Title: Sus scrofa Coiled-coil domain containing 51 (CCDC51)

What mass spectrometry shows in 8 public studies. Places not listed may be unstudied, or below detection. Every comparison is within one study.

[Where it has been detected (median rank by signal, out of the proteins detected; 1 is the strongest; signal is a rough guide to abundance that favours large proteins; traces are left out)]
  anterior pituitary cells | #1400 of 6400 (1 study)
  right ventricle | #1700 of 5000 (1 study)
  left ventricle | #1700 of 5000 (1 study)
  right atrium | #1900 of 5200 (1 study)
  left atrium | #2000 of 5200 (1 study)
  kidney | #2000 of 3300 (1 study)
  liver | #2600 of 5600 (1 study)
  heart left ventricle | #2100 of 3500 (1 study)
  granulosa cells | #2800 of 4300 (1 study)
  pancreatic ductal organoids | #4500 of 8300 (1 study)
  lung | #4300 of 6100 (1 study)